Title: selenide, water dikinase (Sephs2) in Rattus norvegicus

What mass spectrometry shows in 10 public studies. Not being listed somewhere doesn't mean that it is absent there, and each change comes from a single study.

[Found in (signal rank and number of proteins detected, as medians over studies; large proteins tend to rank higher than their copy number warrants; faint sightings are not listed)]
  testis [no. 830 of 4400 (2 studies, 780 to 880)]
  kidney [no. 1100 of 3800 (2 studies, 920 to 1300)]
  skeletal muscle [no. 1500 of 3400 (1 study)]
  spermatids [no. 1800 of 4200 (1 study)]
  kidney tubules [no. 2200 of 5900 (1 study)]
  spermatocytes [no. 2200 of 4300 (1 study)]
  glomerulus [no. 3000 of 6200 (1 study)]
  Sertoli cells [no. 2700 of 4400 (1 study)]
  thymus [no. 2600 of 3800 (1 study)]
  spinal cord [no. 3600 of 6900 (2 studies, 2200 to 5000)]
  left ventricle [no. 3700 of 5400 (1 study)]
  neurointermediate lobe of pituitary [no. 5300 of 7800 (1 study)]

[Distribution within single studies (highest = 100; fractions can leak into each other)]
  skeletal muscle 100, testis 89, kidney 64, lung 10

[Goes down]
  colonic epithelial cells isolated from male Wistar Munich rats | bile acid diet (1% w/w, 10 days) vs control diet | 1.3× (n=5)

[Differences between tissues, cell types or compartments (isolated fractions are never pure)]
  Rattus norvegicus | brain vs liver | quantified only in liver (n=3)
  Rattus norvegicus | lung vs kidney | 6.7× lower (n=4)
  Rattus norvegicus | leg muscle vs kidney | 1.7× higher (n=4)